Crem – cAMP-responsive element modulator, Mus musculus [P27699]

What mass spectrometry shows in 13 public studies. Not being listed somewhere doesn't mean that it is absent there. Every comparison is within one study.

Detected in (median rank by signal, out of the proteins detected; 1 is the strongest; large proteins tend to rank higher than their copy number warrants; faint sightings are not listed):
* round spermatids [rank 1200 of 6100 (2 studies, 920 to 1600)]
* cytotoxic T cells [rank 2900 of 6800 (2 studies)]
* testis [rank 3000 of 7200 (4 studies, 2800 to 3200)]

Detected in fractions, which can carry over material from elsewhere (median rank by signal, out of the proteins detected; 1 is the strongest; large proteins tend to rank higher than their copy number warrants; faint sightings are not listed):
* pachytene/diplotene/diakinesis spermatocytes, chromatin [rank 390 of 2000 (1 study)]

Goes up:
* CD19+ B cells sorted from lymph nodes of adult C57BL/6 mice; LPS and IL-4 (24 h) vs naive: 2.1x (n=3)
* sorted male germ cells from mouse testis; round spermatids vs late diplotene spermatocytes: 2.9x (n=3)
* sorted male germ cells from mouse testis; zygotene vs leptotene spermatocytes: 2.2x (n=3)
* sorted male germ cells from mouse testis; early pachytene vs zygotene spermatocytes: 4.8x (n=3)

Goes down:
* splenic follicular B cells from mice, sorted and activated in culture with anti-IgM and IL-4 for 24 h; Myc knockout vs control: 2.7x (n=3)
* primary B cells from mouse lymph nodes; activated vs naive: 1.6x (n=3)
* B cells purified from lymph nodes of adult C57BL/6 mice; anti-CD40 (40 h) vs naive: 2.3x (n=3)
* B cells purified from lymph nodes of adult C57BL/6 mice; anti-CD40 + IL-4 (40 h) vs naive: 4.6x (n=3)
* B cells purified from lymph nodes of adult C57BL/6 mice; anti-IgM (40 h) vs naive: 3.1x (n=3)
* B cells purified from lymph nodes of adult C57BL/6 mice; anti-IgM + anti-CD40 (40 h) vs naive: 3.3x (n=3); this study has 2 more such comparisons

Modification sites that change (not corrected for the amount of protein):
* S142 phosphorylation (P27699): ULK1/ULK2 double knockout mouse embryonic fibroblasts; HBSS starvation (1 h) vs fed DMEM, in ULK1-re-expressing cells: 2.3x higher (n=5)
* S284 phosphorylation (P27699): mouse Ba/F3 pro-B cells expressing JAK2 V617F; Ybx1 shRNA knockdown vs non-targeting shRNA: quantified only in Ybx1 knockdown (n=4)
* S284 phosphorylation (P27699): liver of mice; long-acting glucagon analogue vs vehicle, chow diet: 3.2x higher (n=4)
* S290 phosphorylation (P27699): mouse Ba/F3 pro-B cells expressing JAK2 V617F; Ybx1 shRNA knockdown vs non-targeting shRNA: quantified only in Ybx1 knockdown (n=4)